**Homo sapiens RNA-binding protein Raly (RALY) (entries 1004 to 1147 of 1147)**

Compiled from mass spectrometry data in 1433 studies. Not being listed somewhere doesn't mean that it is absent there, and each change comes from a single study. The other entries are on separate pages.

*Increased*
• day 3 of neuronal differentiation vs undifferentiated iPSCs — human KOLF2.1J iPSCs differentiated into neurons in culture — 2.3x (n=5)
• day 7 of neuronal differentiation vs undifferentiated iPSCs — human KOLF2.1J iPSCs differentiated into neurons in culture — 4.9x (n=5)
• day 10 of neuronal differentiation vs undifferentiated iPSCs — human KOLF2.1J iPSCs differentiated into neurons in culture — 3.9x (n=5)
• day 14 of neuronal differentiation vs undifferentiated iPSCs — human KOLF2.1J iPSCs differentiated into neurons in culture — 4.3x (n=5); this study has 2 more such comparisons
• day 3 vs day 0 of doxycycline-induced NGN3 differentiation — human NGN3-inducible iPSC-derived neurons (NGN3m line) differentiated in culture — 1.8x (n=3)
• day 5 vs day 0 of doxycycline-induced NGN3 differentiation — human NGN3-inducible iPSC-derived neurons (NGN3m line) differentiated in culture — 4x (n=3)
• day 5 vs day 3 of doxycycline-induced NGN3 differentiation — human NGN3-inducible iPSC-derived neurons (NGN3m line) differentiated in culture — 2.2x (n=3)
• day 4 of differentiation vs day 0 iPSCs — human Ff-I01 iPSCs differentiated into hepatocyte-like cells in 2D culture — 2.1x (n=2)
• day 7 of differentiation vs day 0 iPSCs — human Ff-I01 iPSCs differentiated into hepatocyte-like cells in 2D culture — 3.9x (n=3)
• day 9 of differentiation vs day 0 iPSCs — human Ff-I01 iPSCs differentiated into hepatocyte-like cells in 2D culture — 3.3x (n=3)
• day 11 of differentiation vs day 0 iPSCs — human Ff-I01 iPSCs differentiated into hepatocyte-like cells in 2D culture — 2.6x (n=3); this study has 2 more such comparisons
• polyomavirus BK nephropathy vs stable graft function control — formalin-fixed paraffin-embedded kidney transplant biopsies from patients — quantified only in BK nephropathy (n=5, technical repeats)
• diabetic kidney disease vs non-diseased kidney — formalin-fixed paraffin-embedded kidney explant tissue from humans — 1.8x (n=5)
• hepatocellular carcinoma tumor vs adjacent non-tumor tissue — liver tissue from patients with hepatocellular carcinoma — 2.7x (n=124)
• lymphocyte-rich hepatocellular carcinoma vs adjacent normal tissue — formalin-fixed paraffin-embedded liver tissue from patients with hepatocellular carcinoma — 2x (n=13)
• hepatocellular carcinoma tumor vs adjacent non-tumorous liver — immune cell-depleted cell pellets (tumor, hepatocyte and stromal cells) from liver tissue of patients with hepatocellular carcinoma — 2x (n=29)
• day 15 of differentiation vs day 0, wild type — human LUHMES cells differentiated towards neurons in culture — 2.8x (n=3)
• MDA-MB-231 triple-negative breast cancer cells vs non-tumorigenic MCF-10A cells — human MDA-MB-231 breast cancer cells vs human MCF-10A breast epithelial cells — 1.7x (n=9)
• JPH203 vs untreated — human MIA PaCa-2 pancreatic cancer cells — 1.4x (n=3)
• 100 nM crenolanib vs DMSO control — human MOLM-14 acute myeloid leukemia cells — 1.3x (n=3)
• neural progenitor cells vs pluripotent stem cells — neural progenitor cells differentiated from human induced pluripotent stem cells vs human induced pluripotent stem cells — 4.6x (n=6)
• day 21 neural stem cells vs day 0 iPSCs — 3D neural stem cell spheroids derived from human SBAD2 iPSCs by neural induction vs human SBAD2 induced pluripotent stem cells — 2x (n=5)
• cisplatin-induced drug-resistant cells vs parental — single human PC3 prostate cancer cells — 3.1x (n=72)
• salivary duct carcinoma vs non-tumoral tissue — FFPE salivary gland tissue from patients — 3.2x (n=3)
• differentiated vs undifferentiated, wild type — human SH-SY5Y neuroblastoma cells — 1.5x (n=3)
• sham-irradiated cultures at 7 days vs 1 day — 3D aggregates of human embryonic stem cell-derived cardiomyocytes (H9 line), 60 days old — 2.3x (n=5)
• 8 days vs 0 min of differentiation — human pluripotent stem cells differentiating into cerebral organoids — 1.4x (n=4)
• MZ1-resistant vs parental — human SUM159 breast cancer cells — 1.6x (n=4)
• TNF plus Smac mimetic plus IDN-6556 (7 h) vs untreated — culture supernatant of human U937 cells — 2.3x (n=4)

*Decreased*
• 22Rv1 prostate cancer cells vs benign RWPE-1 cells, both in MEM — human 22Rv1 prostate cancer cells vs human RWPE-1 benign prostate epithelial cells — 2.6x (n=3)
• A922500 (DGAT1 inhibitor, 72 h) vs untreated — human A375 melanoma cells — 1.7x (n=3)
• term vs second trimester gestation — extracellular vesicles isolated from human amniotic fluid — 1.7x (n=6)
• EBV infection (2 days) vs uninfected — primary B cells isolated from human peripheral blood and cultured — 1.3x (n=3)
• EBV infection (4 days) vs uninfected — primary B cells isolated from human peripheral blood and cultured — 1.5x (n=3)
• EBV infection (7 days) vs uninfected — primary B cells isolated from human peripheral blood and cultured — 1.5x (n=3)
• EBV infection (14 days) vs uninfected — primary B cells isolated from human peripheral blood and cultured — 1.5x (n=3)
• EBV infection (28 days) vs uninfected — primary B cells isolated from human peripheral blood and cultured — 1.4x (n=3)
• adipogenic differentiation (14 days) vs undifferentiated — human bone marrow-derived mesenchymal stromal cells expanded in culture — 1.6x (n=5)
• c9+FTLD-TDP vs healthy control — brain tissue from human donors — 1.8x (n=10)
• SARS-CoV-2 infection (24 h) vs mock — human Calu-3 cells — 1.3x (n=3)
• day 120 vs day 0 of differentiation — human cerebral organoids derived from stem cells — 1.4x (n=4)
• conversion into adipocyte-like cells vs non-converted fibroblasts — normal human dermal fibroblasts cultured in vitro — 2x (n=6)
• 60 days of differentiation vs undifferentiated stem cells — human neocortex-derived neuroepithelial stem cell cultures — 2.1x (n=3)
• 90 days of differentiation vs undifferentiated stem cells — human neocortex-derived neuroepithelial stem cell cultures — 2.8x (n=3)
• 120 days of differentiation vs undifferentiated stem cells — human neocortex-derived neuroepithelial stem cell cultures — 1.8x (n=2)
• naive (passage 12 of conversion) vs primed hESCs — acid-extracted nuclear proteins from human H9 embryonic stem cells — 1.6x (n=4)
• BRG1 knockout after 8 months vs early time point — human HCT116 colorectal cancer cells — 1.4x (n=2)
• Httex1 72Q vs Httex1 16Q — urea-soluble insoluble fraction of human HEK293 cells transfected with huntingtin exon 1 constructs — 2x (n=3)
• ATP5F1B knockout vs wild type — human HEK293 cells — 1.6x (n=3)
• Zika virus infection vs mock, in empty-vector control cells — human Huh7.5 hepatoma cells transduced with lentivirus — 2x (n=4)
• day 7 vs day 0 of differentiation — human imBMEP-A immortalized bone marrow erythroid progenitor cells — 1.6x (n=8)
• chronic BRAF-inhibitor resistant vs parental, both DMSO-treated — human K029A melanoma cells — 2.4x (n=3)
• heat shock (0 h recovery) vs mock shock — NP-40-soluble proteins of human K562 cells — 1.4x (n=3)
• heat shock (2 h recovery) vs mock shock — NP-40-soluble proteins of human K562 cells — 1.4x (n=3)
• heat shock (3 h recovery) vs mock shock — NP-40-soluble proteins of human K562 cells — 1.5x (n=3)
• MYLIP knockdown vs non-targeting control — lysosomes isolated by Lyso-IP from human K562 CRISPRi cells (total lysosomal extract) — 1.6x (n=3)
• ATP6V1E1 knockdown vs non-targeting control — lysosomes isolated by Lyso-IP from human K562 CRISPRi cells (total lysosomal extract) — 2.3x (n=3)
• severe alcohol-related hepatitis vs alcohol-related cirrhosis — RIPA-soluble protein fraction of human liver tissue — 1.5x (n=12)
• LNCaP prostate cancer cells vs benign RWPE-1 cells, both in MEM — human LNCaP prostate cancer cells vs human RWPE-1 benign prostate epithelial cells — 2.2x (n=3)
• hypoxia (1% O2) vs normoxia — mitochondria isolated from human MCF-7 cells — 3.1x
• palbociclib (7 days) vs DMSO, in serum-containing medium — human MDA-MB-231 breast cancer cells — 1.7x (n=2)
• palbociclib (7 days) vs DMSO, serum-free medium for the last 24 h — human MDA-MB-231 breast cancer cells — 1.6x (n=3)
• M2c (M-CSF, then IL-10) vs M1 (GM-CSF, then LPS and IFN-γ) — primary human monocyte-derived macrophages differentiated in vitro from blood CD14+ monocytes — 2.6x (n=4)
• CAF-induced MDSC vs immature dendritic cells — monocyte-derived myeloid cells from healthy human blood donors — 1.5x (n=3)
• IGF1 supplementation vs none, day 7 of differentiation — primary human myotubes differentiated in culture from skeletal muscle myoblasts in serum-free medium — 1.5x (n=4)
• day 59 duct-like organoids vs day 13 pancreatic progenitors — pancreatic cells differentiated in vitro from human embryonic stem cell line HUES8 — 1.4x (n=3)
• PC3 prostate cancer cells vs benign RWPE-1 cells, both in MEM — human PC3 prostate cancer cells vs human RWPE-1 benign prostate epithelial cells — 1.8x (n=3)
• prostate cancer (all five grades pooled) vs benign prostatic hyperplasia — prostate tissue from men after radical prostatectomy — 1.6x (n=5)
• day 18 vs day 0 of neuronal induction, 2D culture — human ReNcell neural stem cells differentiated into neurons — 1.3x (n=2)
• palbociclib alone (enlarged) vs palbociclib plus Torin1 for 6 days — human RPE1 cells arrested in G1 with palbociclib — 1.5x (n=3)
• enlarged cells vs contact-inhibited cells, both in palbociclib for 6 days — human RPE1 cells arrested in G1 with palbociclib — 1.4x (n=3)
• 6 h recovery vs no recovery after 1.75 mM formaldehyde, wild type — DNA-cross-linked proteins purified (PxP) from human RPE1 cells — 6.2x (n=3)
• 6 h recovery vs no recovery after 1.75 mM formaldehyde, CSB knockout — DNA-cross-linked proteins purified (PxP) from human RPE1 cells — 5.7x (n=3)
• 10 µM TBBPA vs DMSO (4 days) — in vitro differentiated human SGBS adipocytes — 1.7x (n=4)
• 10 µM TCBPA vs DMSO (8 days) — in vitro differentiated human SGBS adipocytes — 1.7x (n=4)
• 2 days after wounding vs 1 day after wounding — full-thickness skin biopsies from leg wounds of healthy older adults — 1.7x (n=14)
• 7 days after wounding vs 1 day after wounding — full-thickness skin biopsies from leg wounds of healthy older adults — 1.4x (n=14)
• chronic vs acute stimulation at day 6 — in vitro stimulated primary human T cells — 1.9x (n=3)
• TNF plus cycloheximide (24 h) vs before treatment — culture supernatant of human THP-1 cells — 1.6x (n=4)
• aging vs control — human WI-38 fibroblast cells — 2.2x

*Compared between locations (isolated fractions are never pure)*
• embryonal carcinoma cells vs foreskin fibroblasts — Homo sapiens — 1.5x higher (n=3)
• primary adipocytes vs stromal vascular fraction — Homo sapiens — 8.6x lower (n=7)
• heparin cation exchange peak vs protein extract — guanidine-HCl extracts of thoracic aortic aneurysm tissue from patients — 3x higher (n=4)
• nucleus vs cytosol, resting cells — Homo sapiens CD4+ T cells — 7x higher (n=3)
• isolated cerebral vessels vs bulk cortical tissue — cortical brain tissue of healthy adult humans — 6x higher (n=4)
• nucleus vs cytoplasm in mock-infected cells — Homo sapiens cultured cells — 220x higher (n=4)
• epithelium overlying fibroblastic foci vs IPF alveoli — laser-capture microdissected formalin-fixed lung tissue from humans — 1.7x higher (n=11)
• nuclear fraction vs cytoplasmic fraction — Homo sapiens HEK293F cells — 88x higher (n=4)
• microsomes vs cell lysate — human HEK293T cells expressing cleavable epitope-tagged REEP5 — 3.1x higher (n=3)
• microsomes vs cell lysate — human HEK293T cells expressing cleavable epitope-tagged SEC61b — 2.8x higher (n=3)
• HepG2 cells vs PH5CH hepatocytes — Homo sapiens — 2x higher (n=3)
• HT-29 cells vs iPSCs — Homo sapiens — 1.3x higher (n=3)
• neurites vs somata, wild-type ZNF804A — Homo sapiens iPSC-derived cortical neurons — 2.9x lower (n=5)
• 30,000 g pellet vs 10,000 g pellet — extracellular vesicles from conditioned medium of human Jurkat cells — 2.2x lower (n=3)
• KURAMOCHI vs OVSAHO cells — Homo sapiens — 1.7x lower (n=6)
• KURAMOCHI vs CAOV3 cells — Homo sapiens — 1.6x higher (n=6)
• CD44-negative GLAST-negative oligodendrocyte-like cells vs CD44-positive GLAST-positive astrocyte-like cells — sorted cells of the IDH1-mutant astrocytoma-derived line LGG275 after growth factor withdrawal — 1.7x higher (n=3)
• low-density vs normal-density neutrophils, both after surgery — Homo sapiens — 2.4x higher (n=4)
• MoVes vs small EVs — extracellular vesicles from human MDA-MB-231 breast cancer cells — 7.4x lower (n=3)
• nucleus vs whole cell input — human neural stem cells — 11x higher (n=4)
• nucleus vs cytosol — human neural stem cells — 16x higher (n=4)
• stroma vs tumor epithelium — Homo sapiens — 4x lower (n=15)
• PC3 vs 22RV1 cells, both vehicle controls in full medium — Homo sapiens — 1.6x higher (n=2)
• SCC-25 cells vs HSC-6 cells — Homo sapiens — 1.6x lower (n=3)
• spinal cord vs cerebral cortex — formalin-fixed paraffin-embedded mid-gestation human fetal brain tissue (14-16 gestational weeks) — 3.7x lower (n=6)
• small membrane-bound remnants vs cell lysate — human SW480 colorectal cancer cells — 13x lower (n=3)
• small membrane-bound remnants vs cell lysate — human SW620 colorectal cancer cells — 6.3x lower (n=3)
• whole adipose tissue vs stromal vascular fraction — Homo sapiens — 3x lower (n=7)

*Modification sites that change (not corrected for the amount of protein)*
• K165 acetylation (Q9UKM9): MS-275 (3 µM, 24 h) vs untreated — human HAP1 cells — 1.3x lower (n=3)
• K179 acetylation (Q9UKM9): HDAC3 knockout with catalytically inactive HDAC3 vs wild type — human HAP1 cells — 1.4x higher (n=3)
• K222 acetylation (Q9UKM9): HDAC3 knockout with catalytically inactive HDAC3 vs wild type — human HAP1 cells — 1.6x higher (n=3)
• S106 phosphorylation (Q9UKM9): overnight delay vs direct processing, both snap-frozen — mononuclear cells from acute myeloid leukemia patient blood, snap-frozen — 5.6x higher (n=2)
• S135 phosphorylation (Q9UKM9): CT45 siRNA vs control siRNA, untreated — human 59M ovarian cancer cells — 1.8x lower (n=4)
• S135 phosphorylation (Q9UKM9): CT45 siRNA vs control siRNA, carboplatin — human 59M ovarian cancer cells — 1.6x lower (n=4)
• S135 phosphorylation (Q9UKM9): osimertinib-resistant AZR3 vs sensitive parental, both treated with 50 nM osimertinib for 1 h — human H1975 lung adenocarcinoma cells — 2x lower (n=3)
• S135 phosphorylation (Q9UKM9): osimertinib-resistant AZR4 vs sensitive parental, both treated with 50 nM osimertinib for 1 h — human H1975 lung adenocarcinoma cells — 2x lower (n=3)
• S135 phosphorylation (Q9UKM9): MRTX1257 (24 h) vs DMSO — human NCI-H358 lung cancer cells — 1.5x higher (n=4)
• S135 phosphorylation (Q9UKM9): cardiac progenitor cell EVs (30 min) vs PBS — human HMEC-1 microvascular endothelial cells — 1.6x higher (n=3)
• S135 phosphorylation (Q9UKM9): z-VAD-FMK added to carfilzomib vs carfilzomib alone — human MM.1S multiple myeloma cells — 1.6x lower (n=3)
• S135 phosphorylation (Q9UKM9): cisplatin for 24 h vs untreated, V5-CT45 cells — human OVCAR5 ovarian cancer cells — 2x lower (n=4)
• S135 phosphorylation (Q9UKM9): DYRK1B-SFB overexpression (doxycycline, 36 h) vs DYRK1B control line — human RPE1 epithelial cells — 1.4x higher (n=2)
• S135 phosphorylation (Q9UKM9): DYRK1A(WT)-SFB overexpression vs parental — human RPE-1 retinal pigment epithelial cells — 1.8x higher (n=4)
• S135 phosphorylation (Q9UKM9): kinase-dead DYRK1A(K188R)-SFB vs wild-type DYRK1A-SFB overexpression — human RPE-1 retinal pigment epithelial cells — 2.2x lower (n=4)
• S135 phosphorylation (Q9UKM9): 8 days vs 0 min of differentiation — human pluripotent stem cells differentiating into cerebral organoids — 1.5x higher (n=4)
• S135 phosphorylation (Q9UKM9): MRTX1257 (24 h) vs DMSO — human SW837 colorectal cancer cells — 1.4x higher (n=4)
• S176 phosphorylation (Q9UKM9): vvDD-IL2 vaccinia virus infection vs mock — human PANC-1 pancreatic carcinoma cells — 1.5x higher (n=4)
• S177 phosphorylation (Q9UKM9): 18 nM carfilzomib (24 h) vs DMSO — human MM.1S multiple myeloma cells — 11x higher (n=3)
• S2 phosphorylation (Q9UKM9): overnight delay vs direct processing, both snap-frozen — mononuclear cells from acute myeloid leukemia patient blood, snap-frozen — 9.5x higher (n=2)
• S2 phosphorylation (Q9UKM9): vvDD-IL2 vaccinia virus infection vs mock — human PANC-1 pancreatic carcinoma cells — 2x higher (n=4)
• S244 phosphorylation (Q9UKM9): monkeypox virus infection (24 h) vs mock — human foreskin fibroblast HFF-1 cells — 2.7x higher (n=5)
• S288 phosphorylation (Q9UKM9): monkeypox virus infection (24 h) vs mock — human foreskin fibroblast HFF-1 cells — 2.4x lower (n=5)
• S288 phosphorylation (Q9UKM9): cardiac progenitor cell EVs (30 min) vs PBS — human HMEC-1 microvascular endothelial cells — 1.9x higher (n=3)
• S288 phosphorylation (Q9UKM9): 2 µM rosiglitazone vs solvent control — differentiated human SGBS adipocytes at day 12 — 1.6x higher (n=4)
• S288 phosphorylation (Q9UKM9): differentiated adipocytes (solvent) vs preadipocytes — differentiated human SGBS adipocytes at day 12 vs human SGBS preadipocytes — 3.4x lower (n=4)
• S288 phosphorylation (Q9UKM9): 8 days vs 0 min of differentiation — human pluripotent stem cells differentiating into cerebral organoids — 1.4x higher (n=4)
• S295 phosphorylation (Q9UKM9): hydrocortisone (2.75 µM, 48 h) vs vehicle — human H1944 lung adenocarcinoma cells grown after hormone deprivation — 8.9x higher (n=3)
• S295 phosphorylation (Q9UKM9): kinase-dead DYRK1A(K188R)-SFB vs wild-type DYRK1A-SFB overexpression — human RPE-1 retinal pigment epithelial cells — 1.6x lower (n=4)
• S295 phosphorylation (Q9UKM9): differentiated adipocytes (solvent) vs preadipocytes — differentiated human SGBS adipocytes at day 12 vs human SGBS preadipocytes — quantified only in preadipocytes (n=4)
• S295 phosphorylation (Q9UKM9): ionizing irradiation vs untreated, urea lysis — human U2OS osteosarcoma cells — 13x higher (n=3)
• S295 phosphorylation (Q9UKM9): ionizing irradiation vs untreated, RNA-Bee lysis — human U2OS osteosarcoma cells — 5x higher (n=3)
• T286 phosphorylation (Q9UKM9): ionizing irradiation vs untreated, RNA-Bee lysis — human U2OS osteosarcoma cells — 18x higher (n=3)
• T298 phosphorylation (Q9UKM9): 2 µM rosiglitazone vs solvent control — differentiated human SGBS adipocytes at day 12 — 4.7x higher (n=4)
• T298 phosphorylation (Q9UKM9): differentiated adipocytes (solvent) vs preadipocytes — differentiated human SGBS adipocytes at day 12 vs human SGBS preadipocytes — 18x lower (n=4)
• Y57 tyrosine phosphorylation (Q9UKM9): CSK inhibitor (120 min) vs DMSO — human DOHH2 B-cell lymphoma cells — 1.8x higher (n=3)